Cathepsin K (CTSS), Macaca mulatta

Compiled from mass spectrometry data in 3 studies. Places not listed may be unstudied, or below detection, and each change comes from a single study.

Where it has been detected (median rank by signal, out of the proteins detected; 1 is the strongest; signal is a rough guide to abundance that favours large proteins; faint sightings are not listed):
seminal plasma [rank 370 of 1600 (1 study)]
spleen [rank 1100 of 6400 (1 study)]
cerebrospinal fluid [rank 480 of 750 (1 study)]
cecum [rank 1600 of 6500 (1 study)]
duodenum [rank 1700 of 5900 (1 study)]
kidney [rank 1900 of 5900 (1 study)]
lung [rank 1900 of 6200 (1 study)]
thymus [rank 2100 of 6800 (1 study)]
stomach [rank 2300 of 6600 (1 study)]
thyroid gland [rank 2200 of 5000 (1 study)]
ileocecum [rank 2400 of 5300 (1 study)]
skin of back [rank 2900 of 5300 (1 study)]
adrenal gland [rank 4400 of 7100 (1 study)]

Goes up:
elderly (23-27 years) vs juvenile (3 years), in ovary of female rhesus macaques: 8× (n=4)